Homo sapiens Succinate dehydrogenase assembly factor 1, mitochondrial (SDHAF1)

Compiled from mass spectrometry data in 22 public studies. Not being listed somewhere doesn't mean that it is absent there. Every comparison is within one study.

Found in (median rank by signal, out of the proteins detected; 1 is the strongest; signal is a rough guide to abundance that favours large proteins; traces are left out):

adrenal gland; no. 3200 of 6300 (1 study)
hepatocytes; no. 2900 of 5200 (1 study)
heart; no. 2800 of 4200 (1 study)
VCaP cells; no. 4200 of 7100 (1 study)
HEK293 cells; no. 4200 of 7200 (3 studies, 3500 to 4800)
pancreatic islets; no. 4300 of 6900 (1 study)
medulloblastoma; no. 5000 of 8200 (1 study)
medulloblastoma tumor; no. 5100 of 8300 (1 study)
exocrine pancreas; no. 4700 of 6700 (1 study)
lymphoma cell lines; no. 6400 of 9100 (1 study)

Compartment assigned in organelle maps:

mitochondrion; liver
ribosome (UniProt gives mitochondrion); iNeurons

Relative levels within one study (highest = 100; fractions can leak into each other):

HCC1419 cells 100, MCF7 cells 59, MDA-MB-157 cells 46, SUM149PT cells 30, down to CAL-51 cells 18

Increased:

human A375 melanoma cells; riboflavin-deficient vs 1 µM riboflavin medium, 144 h: 1.5× (n=5)
human HEK293 wild-type cells; hypoxia (1% O2, 1 week) vs normoxia (21% O2): 2.8× (n=3)
human Ff-I01 iPSCs differentiated into hepatocyte-like cells in 2D culture; day 11 of differentiation vs day 0 iPSCs: 2.2× (n=3)
human Ff-I01 iPSCs differentiated into hepatocyte-like cells in 2D culture; day 13 of differentiation vs day 0 iPSCs: 5.1× (n=3)
human Ff-I01 iPSCs differentiated into hepatocyte-like cells in 2D culture; day 17 of differentiation vs day 0 iPSCs: 14× (n=2)
human Ff-I01 iPSCs differentiated into hepatocyte-like cells in 2D culture; day 21 of differentiation vs day 0 iPSCs: 9.9× (n=3)
human KASUMI-10 acute lymphoblastic leukemia cells; triciribine (6 h) vs DMSO (6 h): 1.4× (n=4)
human PANC-1 pancreatic cancer cells; RMC-7977 (168 h) vs DMSO: 1.9× (n=3)
in vitro differentiated human SGBS adipocytes; 10 µM TCBPA vs DMSO (8 days): 1.6× (n=4)
human SH-SY5Y neuroblastoma cells; differentiation for 10 days vs undifferentiated, wild type: 2.8× (n=3)
human U251 glioblastoma cells under continuous temozolomide treatment; temozolomide for 10 days vs untreated: 1.8× (n=5)
human UM-Chor1 chordoma cells expressing Cas9; TBXT-inhibiting DARPin D4 vs control DARPin E3_5, both with non-targeting sgRNA: 2.1× (n=3)
human UM-Chor1 chordoma cells expressing Cas9; TBXT-inhibiting DARPin D4 vs control DARPin E3_5, both with IGFBP3 knockout: 1.5× (n=3)

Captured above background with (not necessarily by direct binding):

anti-FLAG pull-downs from human HEK293T cells; NDUFAB1-FLAG pull-down vs wild-type control pull-down: quantified only in NDUFAB1-FLAG (n=3)